**Zea mays Biotin synthase (BIO2_0) [A0A317YJZ7]**

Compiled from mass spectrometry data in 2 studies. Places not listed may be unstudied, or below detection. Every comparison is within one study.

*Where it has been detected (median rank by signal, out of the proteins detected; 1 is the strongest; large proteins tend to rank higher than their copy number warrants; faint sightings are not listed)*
embryo — rank 580 of 1700 (1 study)
root — rank 1700 of 5200 (1 study)
callus — rank 990 of 1400 (1 study)

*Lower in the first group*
callus induced from immature embryo (one month) vs immature embryo [callus induced in culture from immature zygotic embryos of maize Tuxpeño VS-535 vs immature zygotic embryos of maize Tuxpeño VS-535]: 2.1-fold (n=3)
mature embryo vs immature embryo [mature zygotic embryos of maize Tuxpeño VS-535 vs immature zygotic embryos of maize Tuxpeño VS-535]: 1.7-fold (n=3)